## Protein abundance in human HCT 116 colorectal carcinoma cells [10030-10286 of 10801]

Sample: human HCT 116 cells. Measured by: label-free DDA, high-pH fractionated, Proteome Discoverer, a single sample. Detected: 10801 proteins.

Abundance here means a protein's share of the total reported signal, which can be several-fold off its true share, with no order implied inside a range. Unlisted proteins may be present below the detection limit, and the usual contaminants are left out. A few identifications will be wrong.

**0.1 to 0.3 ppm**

| Symbol | Name |
| --- | --- |
| AADAC | Arylacetamide deacetylase |
| ABCA5 | Cholesterol transporter ABCA5 |
| ABHD2 | Monoacylglycerol lipase ABHD2 |
| ACVR2A | Activin receptor type-2A |
| ADAMTS12 | A disintegrin and metalloproteinase with thrombospondin motifs 12 |
| AIG1 | Androgen-induced gene 1 protein |
| AMER1 | APC membrane recruitment protein 1 |
| AMH | Muellerian-inhibiting factor |
| ANKRD20A3P | Putative ankyrin repeat domain-containing protein 20A3 |
| APBA1 | Amyloid-beta A4 precursor protein-binding family A member 1 |
| ARL10 | ADP-ribosylation factor-like protein 10 |
| ASAH2 | Neutral ceramidase |
| ATP1A2 | Sodium/potassium-transporting ATPase subunit alpha-2 |
| AUNIP | Aurora kinase A- and ninein-interacting protein |
| BACE1 | Beta-secretase 1 |
| BAIAP2L2 | BAR/IMD domain-containing adapter protein 2-like 2 |
| BEND7 | BEN domain-containing protein 7 |
| BFAR | Bifunctional apoptosis regulator |
| BIRC3 | Baculoviral IAP repeat-containing protein 3 |
| BMP3 | Bone morphogenetic protein 3 |
| C2CD4C | C2 calcium-dependent domain-containing protein 4C |
| C8orf58 | Uncharacterized protein C8orf58 |
| CCDC15 | Coiled-coil domain-containing protein 15 |
| CCDC32 | Coiled-coil domain-containing protein 32 |
| CCDC92 | Coiled-coil domain-containing protein 92 |
| CDC42EP5 | Cdc42 effector protein 5 |
| CDKL5 | Cyclin-dependent kinase-like 5 |
| CEP85L | Centrosomal protein of 85 kDa-like |
| CFI | Complement factor I |
| CHCHD7 | Coiled-coil-helix-coiled-coil-helix domain-containing protein 7 |
| CLIC2 | Chloride intracellular channel protein 2 |
| CNTN1 | Contactin-1 |
| COL19A1 | Collagen alpha-1(XIX) chain |
| COL7A1 | Collagen alpha-1(VII) chain |
| CRMP1 | Dihydropyrimidinase-related protein 1 |
| CTSE | Cathepsin E |
| CTSO | Cathepsin O |
| CYBRD1 | Plasma membrane ascorbate-dependent reductase CYBRD1 |
| CYP4F2 | Cytochrome P450 4F2 |
| CYP4V2 | Cytochrome P450 4V2 |
| CYP7B1 | Cytochrome P450 7B1 |
| CYSRT1 | Cysteine-rich tail protein 1 |
| DAPP1 | Dual adapter for phosphotyrosine and 3-phosphotyrosine and 3-phosphoinositide |
| DCDC2 | Doublecortin domain-containing protein 2 |
| DDN | Dendrin |
| DISP1 | Protein dispatched homolog 1 |
| DMTF1 | Cyclin-D-binding Myb-like transcription factor 1 |
| DNAJB9 | DnaJ homolog subfamily B member 9 |
| DOCK3 | Dedicator of cytokinesis protein 3 |
| DQX1 | ATP-dependent RNA helicase homolog DQX1 |
| DTX4 | E3 ubiquitin-protein ligase DTX4 |
| EID1 | EP300-interacting inhibitor of differentiation 1 |
| ELMO1 | Engulfment and cell motility protein 1 |
| EN1 | Homeobox protein engrailed-1 |
| ENTPD7 | Ectonucleoside triphosphate diphosphohydrolase 7 |
| EPHA8 | Ephrin type-A receptor 8 |
| EXTL1 | Exostosin-like 1 |
| F10 | Coagulation factor X |
| FAM13B | Protein FAM13B |
| FAM89B | Leucine repeat adapter protein 25 |
| FANCC | Fanconi anemia group C protein |
| FGFR2 | Fibroblast growth factor receptor 2 |
| FRMPD4 | FERM and PDZ domain-containing protein 4 |
| GALNTL6 | Polypeptide N-acetylgalactosaminyltransferase-like 6 |
| GCNT2 | N-acetyllactosaminide beta-1,6-N-acetylglucosaminyl-transferase |
| GDPD5 | Glycerophosphodiester phosphodiesterase domain-containing protein 5 |
| GJB1 | Gap junction beta-1 protein |
| GK5 | Glycerol kinase 5 |
| GLIPR1 | Glioma pathogenesis-related protein 1 |
| GLUD2 | Glutamate dehydrogenase 2, mitochondrial |
| GNA15 | Guanine nucleotide-binding protein subunit alpha-15 |
| GPC6 | Glypican-6 |
| GPR37 | Prosaposin receptor GPR37 |
| GPRIN3 | G protein-regulated inducer of neurite outgrowth 3 |
| H1-4 | Histone H1.4 |
| HAS2 | Hyaluronan synthase 2 |
| HBEGF | Proheparin-binding EGF-like growth factor |
| HERC3 | Probable E3 ubiquitin-protein ligase HERC3 |
| HERC6 | Probable E3 ubiquitin-protein ligase HERC6 |
| HIGD1A | HIG1 domain family member 1A, mitochondrial |
| HLA-DQB1 | HLA class II histocompatibility antigen, DQ beta 1 chain |
| HOXD11 | Homeobox protein Hox-D11 |
| HR | Lysine-specific demethylase hairless |
| HSD3B1 | 3 beta-hydroxysteroid dehydrogenase/Delta 5-->4-isomerase type 1 |
| HTRA1 | Serine protease HTRA1 |
| IFI44 | Interferon-induced protein 44 |
| IFIT2 | Interferon-induced protein with tetratricopeptide repeats 2 |
| KCNJ2 | Inward rectifier potassium channel 2 |
| KCNQ1 | Potassium voltage-gated channel subfamily KQT member 1 |
| KCNQ5 | Potassium voltage-gated channel subfamily KQT member 5 |
| KCTD17 | BTB/POZ domain-containing protein KCTD17 |
| KIAA1328 | Protein hinderin |
| KIF26B | Kinesin-like protein KIF26B |
| KLHL24 | Kelch-like protein 24 |
| KPNA5 | Importin subunit alpha-6 |
| LGALS9 | Galectin-9 |
| LGR5 | Leucine-rich repeat-containing G-protein coupled receptor 5 |
| LIMS2 | LIM and senescent cell antigen-like-containing domain protein 2 |
| LIMS4 | LIM and senescent cell antigen-like-containing domain protein 4 |
| LMF1 | Lipase maturation factor 1 |
| LMLN | Leishmanolysin-like peptidase |
| LRG1 | Leucine-rich alpha-2-glycoprotein |
| LYPD3 | Ly6/PLAUR domain-containing protein 3 |
| MAB21L4 | Protein mab-21-like 4 |
| MAGEC1 | Melanoma-associated antigen C1 |
| MANEAL | Glycoprotein endo-alpha-1,2-mannosidase-like protein |
| MANSC1 | MANSC domain-containing protein 1 |
| MAP3K15 | Mitogen-activated protein kinase kinase kinase 15 |
| MAP9 | Microtubule-associated protein 9 |
| MAPK6 | Mitogen-activated protein kinase 6 |
| MBD6 | Methyl-CpG-binding domain protein 6 |
| MFAP2 | Microfibrillar-associated protein 2 |
| MGAM2 | Probable maltase-glucoamylase 2 |
| MICU3 | Calcium uptake protein 3, mitochondrial |
| MMP1 | Interstitial collagenase |
| MOB3B | MOB kinase activator 3B |
| MPP3 | MAGUK p55 subfamily member 3 |
| MUC12 | Mucin-12 |
| MUC16 | Mucin-16 |
| MX2 | Interferon-induced GTP-binding protein Mx2 |
| NEK8 | Serine/threonine-protein kinase Nek8 |
| NGEF | Ephexin-1 |
| NKX6-1 | Homeobox protein Nkx-6.1 |
| NPNT | Nephronectin |
| NR1H2 | Oxysterols receptor LXR-beta |
| NR1I2 | Nuclear receptor subfamily 1 group I member 2 |
| NR3C2 | Mineralocorticoid receptor |
| NR4A1 | Nuclear receptor subfamily 4immunitygroup A member 1 |
| NUAK2 | NUAK family SNF1-like kinase 2 |
| OCA2 | P protein |
| ODAD4 | Outer dynein arm-docking complex subunit 4 |
| OLFM2 | Noelin-2 |
| OLFML3 | Olfactomedin-like protein 3 |
| PALB2 | Partner and localizer of BRCA2 |
| PCDH17 | Protocadherin-17 |
| PCDHGA10 | Protocadherin gamma-A10 |
| PCDHGB2 | Protocadherin gamma-B2 |
| PELI1 | E3 ubiquitin-protein ligase pellino homolog 1 |
| PER3 | Period circadian protein homolog 3 |
| PHF13 | PHD finger protein 13 |
| PHTF1 | Protein PHTF1 |
| PITX2 | Pituitary homeobox 2 |
| PKLR | Pyruvate kinase PKLR |
| PLA2G3 | Group 3 secretory phospholipase A2 |
| PLEKHG6 | Pleckstrin homology domain-containing family G member 6 |
| PLEKHS1 | Pleckstrin homology domain-containing family S member 1 |
| PLK2 | Serine/threonine-protein kinase PLK2 |
| PLPP1 | Phospholipid phosphatase 1 |
| POC1B | POC1 centriolar protein homolog B |
| POSTN | Periostin |
| PPP1R14A | Protein phosphatase 1 regulatory subunit 14A |
| PPP1R15A | Protein phosphatase 1 regulatory subunit 15A |
| PPP1R26 | Protein phosphatase 1 regulatory subunit 26 |
| PPP1R3B | Protein phosphatase 1 regulatory subunit 3B |
| PRDM16 | Histone-lysine N-methyltransferase PRDM16 |
| PRKCB | Protein kinase C beta type |
| PRKG1 | cGMP-dependent protein kinase 1 |
| PRR15L | Proline-rich protein 15-like protein |
| PRRG4 | Transmembrane gamma-carboxyglutamic acid protein 4 |
| PRRT1B | Proline rich transmembrane protein 1B |
| PRTFDC1 | Phosphoribosyltransferase domain-containing protein 1 |
| PYROXD2 | Pyridine nucleotide-disulfide oxidoreductase domain-containing protein 2 |
| RADIL | Ras-associating and dilute domain-containing protein |
| RALYL | RNA-binding Raly-like protein |
| RAPGEFL1 | Rap guanine nucleotide exchange factor-like 1 |
| RHOU | Rho-related GTP-binding protein RhoU |
| RIMS3 | Regulating synaptic membrane exocytosis protein 3 |
| RITA1 | RBPJ-interacting and tubulin-associated protein 1 |
| RNASE4 | Ribonuclease 4 |
| RNF122 | RING finger protein 122 |
| RNFT2 | E3 ubiquitin-protein ligase RNFT2 |
| RUNX2 | Runt-related transcription factor 2 |
| S1PR5 | Sphingosine 1-phosphate receptor 5 |
| SAMD10 | Sterile alpha motif domain-containing protein 10 |
| SAMTOR | S-adenosylmethionine sensor upstream of mTORC1 |
| SCGN | Secretagogin |
| SCNN1A | Epithelial sodium channel subunit alpha |
| SDR42E1 | Short-chain dehydrogenase/reductase family 42E member 1 |
| SEMA3D | Semaphorin-3D |
| SERPINA3 | Alpha-1-antichymotrypsin |
| SERTAD4 | SERTA domain-containing protein 4 |
| SH3YL1 | SH3 domain-containing YSC84-like protein 1 |
| SHC4 | SHC-transforming protein 4 |
| SHROOM4 | Protein Shroom4 |
| SIX5 | Homeobox protein SIX5 |
| SLC18B1 | MFS-type transporter SLC18B1 |
| SLC25A26 | Mitochondrial S-adenosylmethionine carrier protein |
| SLC25A38 | Mitochondrial glycine transporter |
| SLC35E2B | Solute carrier family 35 member E2B |
| SLC4A4 | Electrogenic sodium bicarbonate cotransporter 1 |
| SLC66A2 | Solute carrier family 66 member 2 |
| SLCO2A1 | Solute carrier organic anion transporter family member 2A1 |
| SNCB | Beta-synuclein |
| SNX22 | Sorting nexin-22 |
| SOCS2 | Suppressor of cytokine signaling 2 |
| SOWAHD | Ankyrin repeat domain-containing protein SOWAHD |
| SOX21 | Transcription factor SOX-21 |
| SP4 | Transcription factor Sp4 |
| SRSF12 | Serine/arginine-rich splicing factor 12 |
| ST6GALNAC1 | Alpha-N-acetylgalactosaminide alpha-2,6-sialyltransferase 1 |
| ST6GALNAC5 | Alpha-N-acetylgalactosaminide alpha-2,6-sialyltransferase 5 |
| STARD9 | StAR-related lipid transfer protein 9 |
| TBX20 | T-box transcription factor TBX20 |
| TCEAL9 | Transcription elongation factor A protein-like 9 |
| TCTN1 | Tectonic-1 |
| TET1 | Methylcytosine dioxygenase TET1 |
| TFDP2 | Transcription factor Dp-2 |
| TLCD1 | TLC domain-containing protein 1 |
| TMEM14C | Transmembrane protein 14C |
| TMEM208 | Transmembrane protein 208 |
| TNXA | Putative tenascin-XA |
| TOGARAM1 | TOG array regulator of axonemal microtubules protein 1 |
| TPK1 | Thiamine pyrophosphokinase 1 |
| TRAM2 | Translocating chain-associated membrane protein 2 |
| TSHZ1 | Teashirt homolog 1 |
| TSPYL4 | Testis-specific Y-encoded-like protein 4 |
| TUBB1 | Tubulin beta-1 chain |
| TUSC3 | Dolichyl-diphosphooligosaccharide--protein glycosyltransferase subunit TUSC3 |
| UBXN11 | UBX domain-containing protein 11 |
| UGT2B7 | UDP-glucuronosyltransferase 2B7 |
| ULK2 | Serine/threonine-protein kinase ULK2 |
| UNC5A | Netrin receptor UNC5A |
| UST | Uronyl 2-sulfotransferase |
| UTP14C | U3 small nucleolar RNA-associated protein 14 homolog C |
| VAMP5 | Vesicle-associated membrane protein 5 |
| VHL | von Hippel-Lindau disease tumor suppressor |
| VSIG8 | V-set and immunoglobulin domain-containing protein 8 |
| VWA2 | von Willebrand factor A domain-containing protein 2 |
| WDR90 | WD repeat-containing protein 90 |
| WNT6 | Protein Wnt-6 |
| ZBED6 | Zinc finger BED domain-containing protein 6 |
| ZBTB12 | Zinc finger and BTB domain-containing protein 12 |
| ZBTB25 | Zinc finger and BTB domain-containing protein 25 |
| ZBTB49 | Zinc finger and BTB domain-containing protein 49 |
| ZDHHC21 | Palmitoyltransferase ZDHHC21 |
| ZDHHC23 | Palmitoyltransferase ZDHHC23 |
| ZFAT | Zinc finger protein ZFAT |
| ZNF112 | Zinc finger protein 112 |
| ZNF213 | Zinc finger protein 213 |
| ZNF219 | Zinc finger protein 219 |
| ZNF225 | Zinc finger protein 225 |
| ZNF300 | Zinc finger protein 300 |
| ZNF304 | Zinc finger protein 304 |
| ZNF37A | Zinc finger protein 37A |
| ZNF41 | Zinc finger protein 41 |
| ZNF431 | Zinc finger protein 431 |
| ZNF501 | Zinc finger protein 501 |
| ZNF548 | Zinc finger protein 548 |
| ZNF567 | Zinc finger protein 567 |
| ZNF624 | Zinc finger protein 624 |
| ZNF684 | Zinc finger protein 684 |
| ZNF709 | Zinc finger protein 709 |
| ZNF71 | Endothelial zinc finger protein induced by tumor necrosis factor alpha |
| ZNF875 | Zinc finger protein 875 |
| ZSWIM1 | Zinc finger SWIM domain-containing protein 1 |
| ZSWIM6 | Zinc finger SWIM domain-containing protein 6 |
| ZYG11A | Protein zyg-11 homolog A |